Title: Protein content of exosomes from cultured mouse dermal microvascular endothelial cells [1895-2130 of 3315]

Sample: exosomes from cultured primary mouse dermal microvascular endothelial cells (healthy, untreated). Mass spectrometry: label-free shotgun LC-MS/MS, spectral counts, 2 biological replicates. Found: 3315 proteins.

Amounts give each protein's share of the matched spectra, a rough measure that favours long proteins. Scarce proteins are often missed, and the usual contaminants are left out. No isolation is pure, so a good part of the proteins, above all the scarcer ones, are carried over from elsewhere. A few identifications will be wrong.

rank,gene_name,protein,share (%),annotated_in
1895,Gpkow,G-patch domain and KOW motifs-containing protein,0.011,nucleus
1896,Atp11a,Phospholipid-transporting ATPase IH,0.011,cell membrane and early endosome
1897,Vti1b,Vesicle transport through interaction with t-SNAREs homolog 1B,0.011,early endosome membrane and late endosome membrane
1898,Bdp1,Transcription factor TFIIIB component B'' homolog,0.011,nucleus
1899,Htt,Huntingtin,0.011,cytoplasm and nucleus
1900,Fkbp15,FK506-binding protein 15,0.011,cytoplasm and cell projection
1901,Lrba,Lipopolysaccharide-responsive and beige-like anchor protein,0.011,cell membrane and endoplasmic reticulum
1902,Ccdc57,Coiled-coil domain-containing protein 57,0.011,cytoplasm and cytoskeleton
1903,Sorbs3,Vinexin,0.011,cell junction and focal adhesion
1904,Gpn2,GPN-loop GTPase 2,0.011,
1905,Map3k21,Mitogen-activated protein kinase kinase kinase 21,0.011,
1906,Alad,Delta-aminolevulinic acid dehydratase,0.011,cytoplasm and cytosol
1907,Nlrp5,"NACHT, LRR and PYD domains-containing protein 5",0.011,cytoplasm and cytoplasmic vesicle
1908,Psmb1,Proteasome subunit beta type-1,0.011,cytoplasm and nucleus
1909,Celsr1,Cadherin EGF LAG seven-pass G-type receptor 1,0.011,cell membrane
1910,Pgm3,Phosphoacetylglucosamine mutase,0.011,
1911,Cnn3,Calponin-3,0.011,
1912,Uspl1,SUMO-specific isopeptidase USPL1,0.011,nucleus and cajal body
1913,Dnajb2,DnaJ homolog subfamily B member 2,0.011,cytoplasm and nucleus
1914,Prkg1,cGMP-dependent protein kinase 1,0.011,cytoplasm
1915,Hebp1,Heme-binding protein 1,0.011,cytoplasm
1916,Tmem87b,Transmembrane protein 87B,0.011,Golgi
1917,Mmp1b,Interstitial collagenase B,0.011,secreted and extracellular space
1918,Cdca2,Cell division cycle-associated protein 2,0.011,nucleus
1919,Chmp6,Charged multivesicular body protein 6,0.011,endomembrane system and endosome membrane
1920,Znf48,Zinc finger protein 48,0.011,nucleus
1921,Xrn2,5'-3' exoribonuclease 2,0.011,nucleus and nucleolus
1922,Hddc2,5'-deoxynucleotidase HDDC2,0.011,
1923,Dcc,Netrin receptor DCC,0.011,membrane
1924,Syngap1,Ras/Rap GTPase-activating protein SynGAP,0.011,membrane and synapse
1925,Shoc1,Protein shortage in chiasmata 1 ortholog,0.011,chromosome
1926,Tut7,Terminal uridylyltransferase 7,0.011,cytoplasm
1927,Parp4,Protein mono-ADP-ribosyltransferase PARP4,0.011,cytoplasm and nucleus
1928,Bbx,HMG box transcription factor BBX,0.011,nucleus
1929,Apbb1ip,Amyloid beta A4 precursor protein-binding family B member 1-interacting protein,0.011,cell membrane and cell projection
1930,Atp8b5,Phospholipid-transporting ATPase FetA,0.011,cytoplasmic vesicle and secretory vesicle
1931,Map3k3,Mitogen-activated protein kinase kinase kinase 3,0.011,
1932,Bcar1,Breast cancer anti-estrogen resistance protein 1,0.011,cell junction and focal adhesion
1933,Tmed4,Transmembrane emp24 domain-containing protein 4,0.011,endoplasmic reticulum
1934,Fli1,Friend leukemia integration 1 transcription factor,0.011,nucleus
1935,Utp20,Small subunit processome component 20 homolog,0.011,nucleus and nucleolus
1936,Wnt4,Protein Wnt-4,0.011,secreted and extracellular space
1937,Kifap3,Kinesin-associated protein 3,0.011,
1938,Mycn,N-myc proto-oncogene protein,0.011,nucleus
1939,Rnf19b,E3 ubiquitin-protein ligase RNF19B,0.011,cytoplasmic granule membrane and endoplasmic reticulum
1940,Cacna1b,Voltage-dependent N-type calcium channel subunit alpha-1B,0.011,membrane
1941,Stc1,Stanniocalcin-1,0.011,secreted
1942,Ankrd31,Ankyrin repeat domain-containing protein 31,0.011,nucleus and chromosome
1943,Slc6a8,Sodium- and chloride-dependent creatine transporter 1,0.011,cell membrane and apical cell membrane
1944,Mpp1,55 kDa erythrocyte membrane protein,0.011,cell membrane and cell projection
1945,Rprd1a,Regulation of nuclear pre-mRNA domain-containing protein 1A,0.011,nucleus
1946,Abcb11,Bile salt export pump,0.011,apical cell membrane and recycling endosome membrane
1947,Blvrb,Flavin reductase (NADPH),0.011,cytoplasm
1948,Nucb2,Nucleobindin-2,0.011,cytoplasm and perikaryon
1949,Tspan3,Tetraspanin-3,0.011,membrane
1950,Lhx5,LIM/homeobox protein Lhx5,0.011,nucleus
1951,Palb2,Partner and localizer of BRCA2,0.011,nucleus
1952,Adamts20,A disintegrin and metalloproteinase with thrombospondin motifs 20,0.011,secreted and extracellular space
1953,Ttf2,Transcription termination factor 2,0.011,cytoplasm and nucleus
1954,Zdbf2,DBF4-type zinc finger-containing protein 2 homolog,0.011,
1955,Pcnx3,Pecanex-like protein 3,0.011,membrane
1956,Zfp64,Zinc finger protein 64,0.011,nucleus
1957,Znf354b,Zinc finger protein 354B,0.011,nucleus
1958,Ankrd11,Ankyrin repeat domain-containing protein 11,0.011,nucleus
1959,Zzef1,Zinc finger ZZ-type and EF-hand domain-containing protein 1,0.011,
1960,Kctd10,BTB/POZ domain-containing adapter for CUL3-mediated RhoA degradation protein 3,0.011,nucleus
1961,Fdps,Farnesyl pyrophosphate synthase,0.011,cytoplasm
1962,Map3k19,Mitogen-activated protein kinase kinase kinase 19,0.011,
1963,Kif18a,Kinesin-like protein KIF18A,0.011,cell projection and ruffle
1964,Ndufs2,"NADH dehydrogenase [ubiquinone] iron-sulfur protein 2, mitochondrial",0.011,mitochondrion
1965,Pkhd1l1,Fibrocystin-L,0.011,membrane and cell projection
1966,Tnn,Tenascin-N,0.011,secreted and extracellular space
1967,Stk3,Serine/threonine-protein kinase 3,0.011,cytoplasm and nucleus
1968,Znf365,Protein ZNF365,0.011,cytoplasm and cytoskeleton
1969,Ntn4,Netrin-4,0.011,secreted and extracellular space
1970,Ercc5,DNA excision repair protein ERCC-5,0.011,nucleus and chromosome
1971,Ablim1,Actin-binding LIM protein 1,0.011,cytoplasm and cytoskeleton
1972,Wnk3,Serine/threonine-protein kinase WNK3,0.011,cytoplasm
1973,Zswim6,Zinc finger SWIM domain-containing protein 6,0.011,
1974,Znf692,Zinc finger protein 692,0.011,nucleus
1975,Sned1,"Sushi, nidogen and EGF-like domain-containing protein 1",0.011,secreted and extracellular space
1976,Vav3,Guanine nucleotide exchange factor VAV3,0.011,
1977,Asap2,"Arf-GAP with SH3 domain, ANK repeat and PH domain-containing protein 2",0.011,cytoplasm and Golgi
1978,Ptcd3,Small ribosomal subunit protein mS39,0.011,mitochondrion
1979,Iigp1,Interferon-inducible GTPase 1,0.011,cytoplasm and nucleus
1980,Dzip3,E3 ubiquitin-protein ligase DZIP3,0.011,cytoplasm
1981,Marveld1,MARVEL domain-containing protein 1,0.011,cell membrane and nucleus
1982,Exosc3,Exosome complex component RRP40,0.011,cytoplasm and nucleus
1983,Megf11,Multiple epidermal growth factor-like domains protein 11,0.011,cell membrane and basolateral cell membrane
1984,Add1,Alpha-adducin,0.011,cytoplasm and cytoskeleton
1985,Tmod3,Tropomodulin-3,0.011,cytoplasm and cytoskeleton
1986,P2rx4,P2X purinoceptor 4,0.011,cell membrane and lysosome
1987,Rere,Arginine-glutamic acid dipeptide repeats protein,0.011,nucleus and pml body
1988,Cep170b,Centrosomal protein of 170 kDa protein B,0.011,cytoplasm and cytoskeleton
1989,Mfn2,Mitofusin-2,0.011,mitochondrion
1990,Bpnt2,"Golgi-resident adenosine 3',5'-bisphosphate 3'-phosphatase",0.011,Golgi
1991,Spry1,Protein sprouty homolog 1,0.011,cytoplasm and membrane
1992,Enpp2,Autotaxin,0.011,secreted
1993,Tfr2,Transferrin receptor protein 2,0.011,cell membrane and cytoplasm
1994,Kcnq5,Potassium voltage-gated channel subfamily KQT member 5,0.011,cell membrane
1995,Stat4,Signal transducer and activator of transcription 4,0.011,cytoplasm and nucleus
1996,Prickle3,Prickle planar cell polarity protein 3,0.011,cytoplasm and cell membrane
1997,Tspan18,Tetraspanin-18,0.011,membrane
1998,Pdzd4,PDZ domain-containing protein 4,0.011,cytoplasm and cell cortex
1999,Dydc1,DPY30 domain-containing protein 1,0.011,cytoplasm and cytoskeleton
2000,Cpb2,Carboxypeptidase B2,0.011,secreted
2001,Vps11,Vacuolar protein sorting-associated protein 11 homolog,0.011,late endosome membrane and lysosome
2002,Masp2,Mannan-binding lectin serine protease 2,0.011,secreted
2003,Sdsl,Serine dehydratase-like,0.011,
2004,Pcdhga4,Protocadherin gamma-A4,0.011,cell membrane
2005,Scpep1,Retinoid-inducible serine carboxypeptidase,0.011,secreted
2006,Pif1,ATP-dependent DNA helicase PIF1,0.011,nucleus and mitochondrion
2007,Chrdl1,Chordin-like protein 1,0.011,secreted
2008,Als2,Alsin,0.011,
2009,Etfdh,"Electron transfer flavoprotein-ubiquinone oxidoreductase, mitochondrial",0.011,mitochondrion
2010,Golga2,Golgin subfamily A member 2,0.011,Golgi and endoplasmic reticulum
2011,Gimap9,GTPase IMAP family member 9,0.011,
2012,Znf330,Zinc finger protein 330,0.011,nucleus and nucleolus
2013,Clip1,CAP-Gly domain-containing linker protein 1,0.011,cytoplasm and cytoskeleton
2014,Myo9a,Unconventional myosin-IXa,0.011,membrane and cytoplasm
2015,Plekhh2,Pleckstrin homology domain-containing family H member 2,0.011,cytoplasm and cytoskeleton
2016,Wac,WW domain-containing adapter protein with coiled-coil,0.011,nucleus
2017,Cplane1,Ciliogenesis and planar polarity effector 1,0.011,membrane and cell projection
2018,Pkdrej,Polycystin family receptor for egg jelly,0.011,cell membrane and cytoplasmic vesicle
2019,Tm9sf3,Transmembrane 9 superfamily member 3,0.011,membrane
2020,Zbtb1,Zinc finger and BTB domain-containing protein 1,0.011,nucleus and nucleoplasm
2021,Mmp21,Matrix metalloproteinase-21,0.011,secreted
2022,Wdr33,pre-mRNA 3' end processing protein WDR33,0.011,nucleus
2023,Cbr3,Carbonyl reductase [NADPH] 3,0.011,cytoplasm
2024,Top3b,DNA topoisomerase 3-beta-1,0.011,
2025,Dlgap5,Disks large-associated protein 5,0.011,nucleus and cytoplasm
2026,Esrp2,Epithelial splicing regulatory protein 2,0.011,nucleus
2027,Spns1,Protein spinster homolog 1,0.011,lysosome
2028,Znf536,Zinc finger protein 536,0.011,nucleus
2029,Pkn3,Serine/threonine-protein kinase N3,0.011,nucleus and cytoplasm
2030,Vamp5,Vesicle-associated membrane protein 5,0.011,cell membrane and endomembrane system
2031,Des,Desmin,0.011,cytoplasm and myofibril
2032,Gtf3a,Transcription factor IIIA,0.011,nucleus
2033,Hps3,BLOC-2 complex member HPS3,0.011,cytoplasm and cytosol
2034,Adnp,Activity-dependent neuroprotector homeobox protein,0.011,nucleus and chromosome
2035,Akt2,RAC-beta serine/threonine-protein kinase,0.011,cytoplasm and nucleus
2036,Ophn1,Oligophrenin-1,0.011,postsynapse and presynapse
2037,Irag1,"Inositol 1,4,5-triphosphate receptor associated 1",0.011,membrane and cytoplasm
2038,Ramp2,Receptor activity-modifying protein 2,0.011,cell membrane
2039,Casp8ap2,CASP8-associated protein 2,0.011,cytoplasm and nucleus
2040,Ralgapb,Ral GTPase-activating protein subunit beta,0.011,
2041,Atg7,Ubiquitin-like modifier-activating enzyme ATG7,0.011,cytoplasm and preautophagosomal structure
2042,Optn,Optineurin,0.011,cytoplasm and perinuclear region
2043,Ccdc54,Coiled-coil domain-containing protein 54,0.011,
2044,Mug2,Murinoglobulin-2,0.011,secreted
2045,Baiap2l1,BAR/IMD domain-containing adapter protein 2-like 1,0.011,cytoplasm and cytoskeleton
2046,Phf2,Lysine-specific demethylase PHF2,0.011,nucleus and nucleolus
2047,Ndufa8,NADH dehydrogenase [ubiquinone] 1 alpha subcomplex subunit 8,0.011,mitochondrion
2048,Ablim2,Actin-binding LIM protein 2,0.011,cytoplasm
2049,Scn4a,Sodium channel protein type 4 subunit alpha,0.011,cell membrane
2050,Tnfrsf22,Tumor necrosis factor receptor superfamily member 22,0.011,cell membrane and secreted
2051,Slco1c1,Solute carrier organic anion transporter family member 1C1,0.011,cell membrane
2052,Ndel1,Nuclear distribution protein nudE-like 1,0.011,cytoplasm and cytoskeleton
2053,Mia3,Transport and Golgi organization protein 1 homolog,0.011,endoplasmic reticulum
2054,Foxj2,Forkhead box protein J2,0.011,nucleus
2055,Tp53,Cellular tumor antigen p53,0.011,cytoplasm and nucleus
2056,Snx5,Sorting nexin-5,0.011,endosome and early endosome
2057,Ppa1,Inorganic pyrophosphatase,0.011,cytoplasm
2058,Dnah3,Dynein axonemal heavy chain 3,0.011,cytoplasm and cytoskeleton
2059,Cip2a,Protein CIP2A,0.011,cytoplasm and chromosome
2060,Prodh,"Proline dehydrogenase 1, mitochondrial",0.011,mitochondrion
2061,Pithd1,PITH domain-containing protein 1,0.011,cytoplasm
2062,Vps35l,VPS35 endosomal protein-sorting factor-like,0.011,membrane and endosome
2063,Filip1,Filamin-A-interacting protein 1,0.011,cytoplasm and cytoskeleton
2064,Pofut2,GDP-fucose protein O-fucosyltransferase 2,0.011,endoplasmic reticulum and Golgi
2065,Cnih4,Protein cornichon homolog 4,0.011,membrane and endoplasmic reticulum
2066,Nsd2,Histone-lysine N-methyltransferase NSD2,0.011,nucleus and chromosome
2067,Mad1l1,Mitotic spindle assembly checkpoint protein MAD1,0.011,nucleus and chromosome
2068,Naa38,"N-alpha-acetyltransferase 38, NatC auxiliary subunit",0.011,cytoplasm and nucleus
2069,Coro7,Coronin-7,0.011,Golgi and cytoplasmic vesicle
2070,Phf14,PHD finger protein 14,0.011,nucleus and chromosome
2071,Mical2,[F-actin]-monooxygenase MICAL2,0.011,cytoplasm and nucleus
2072,Iscu,Iron-sulfur cluster assembly enzyme ISCU,0.011,mitochondrion
2073,Zkscan5,Zinc finger protein with KRAB and SCAN domains 5,0.011,nucleus
2074,Grb7,Growth factor receptor-bound protein 7,0.011,cytoplasm and cell projection
2075,Tmed8,Protein TMED8,0.011,
2076,Exph5,Exophilin-5,0.011,
2077,Cfap251,Cilia- and flagella-associated protein 251,0.011,cytoplasm and cytoskeleton
2078,Chadl,Chondroadherin-like protein,0.011,secreted and extracellular space
2079,Prdm15,PR domain zinc finger protein 15,0.011,nucleus
2080,Aox3,Aldehyde oxidase 3,0.011,cytoplasm
2081,Cd163,Scavenger receptor cysteine-rich type 1 protein M130,0.011,secreted and cell membrane
2082,Zbtb48,Zinc finger and BTB domain-containing protein 48,0.011,nucleus and chromosome
2083,Spata18,Mitochondria-eating protein,0.011,cytoplasm and cytosol
2084,Fabp5,Fatty acid-binding protein 5,0.011,cytoplasm and nucleus
2085,Alyref,THO complex subunit 4,0.011,nucleus and cytoplasm
2086,Cass4,Cas scaffolding protein family member 4,0.011,cytoplasm and cytoskeleton
2087,RO60,RNA-binding protein Ro60,0.011,cytoplasm
2088,Atox1,Copper transport protein ATOX1,0.011,
2089,Fbln1,Fibulin-1,0.011,secreted and extracellular space
2090,Cx3cl1,Fractalkine,0.011,cell membrane and secreted
2091,Lpcat1,Lysophosphatidylcholine acyltransferase 1,0.011,endoplasmic reticulum and Golgi
2092,Pdlim7,PDZ and LIM domain protein 7,0.011,cytoplasm and cytoskeleton
2093,Arid1b,AT-rich interactive domain-containing protein 1B,0.011,nucleus
2094,Mki67,Proliferation marker protein Ki-67,0.011,chromosome and nucleus
2095,Mroh2a,Maestro heat-like repeat-containing protein family member 2A,0.011,
2096,Bin2,Bridging integrator 2,0.011,cytoplasm and cell projection
2097,Tmem131l,Transmembrane protein 131-like,0.011,cell membrane and endoplasmic reticulum
2098,Ccdc8,Coiled-coil domain-containing protein 8 homolog,0.011,cytoplasm and cytoskeleton
2099,Pik3r6,Phosphoinositide 3-kinase regulatory subunit 6,0.011,cytoplasm and cell membrane
2100,Agxt2,"Alanine--glyoxylate aminotransferase 2, mitochondrial",0.011,mitochondrion
2101,Ndst1,Bifunctional heparan sulfate N-deacetylase/N-sulfotransferase 1,0.011,Golgi
2102,Nuggc,Nuclear GTPase SLIP-GC,0.011,nucleus
2103,Cd63,CD63 antigen,0.011,cell membrane and lysosome
2104,Hipk4,Homeodomain-interacting protein kinase 4,0.011,cytoplasm
2105,Magix,PDZ domain-containing protein MAGIX,0.011,
2106,Cttnbp2,Cortactin-binding protein 2,0.011,cytoplasm and cell cortex
2107,Phactr4,Phosphatase and actin regulator 4,0.011,cytoplasm and cell projection
2108,Ift81,Intraflagellar transport protein 81 homolog,0.011,cell projection and cilium
2109,Dab2,Disabled homolog 2,0.011,cytoplasmic vesicle and clathrin-coated vesicle membrane
2110,Iqca1l,IQ and AAA domain-containing protein 1-like,0.011,
2111,Pcmt1,Protein-L-isoaspartate(D-aspartate) O-methyltransferase,0.011,cytoplasm and cytosol
2112,Mkln1,Muskelin,0.011,cytoplasm and cytosol
2113,Mt1,Metallothionein-1,0.011,
2114,Polr2a,DNA-directed RNA polymerase II subunit RPB1,0.011,nucleus and cytoplasm
2115,Cdk1,Cyclin-dependent kinase 1,0.011,nucleus and cytoplasm
2116,Npr1,Atrial natriuretic peptide receptor 1,0.011,membrane
2117,Bdnf,Neurotrophic factor BDNF precursor form,0.011,secreted
2118,Lum,Lumican,0.011,secreted and extracellular space
2119,Bop1,Ribosome biogenesis protein BOP1,0.011,nucleus and nucleolus
2120,Srp9,Signal recognition particle 9 kDa protein,0.011,cytoplasm
2121,Znf239,Zinc finger protein 239,0.011,nucleus
2122,Ccn2,CCN family member 2,0.011,secreted and extracellular space
2123,Ptpn11,Tyrosine-protein phosphatase non-receptor type 11,0.011,cytoplasm
2124,Chd1,Chromodomain-helicase-DNA-binding protein 1,0.011,nucleus and cytoplasm
2125,Gpx3,Glutathione peroxidase 3,0.011,secreted
2126,Ackr3,Atypical chemokine receptor 3,0.011,cell membrane and early endosome
2127,Atp6v1d,V-type proton ATPase subunit D,0.011,membrane and cytoplasmic vesicle
2128,Ube2k,Ubiquitin-conjugating enzyme E2 K,0.011,cytoplasm
2129,Dgka,Diacylglycerol kinase alpha,0.011,cytoplasm and cytosol
2130,Dync1i2,Cytoplasmic dynein 1 intermediate chain 2,0.011,cytoplasm and cytoskeleton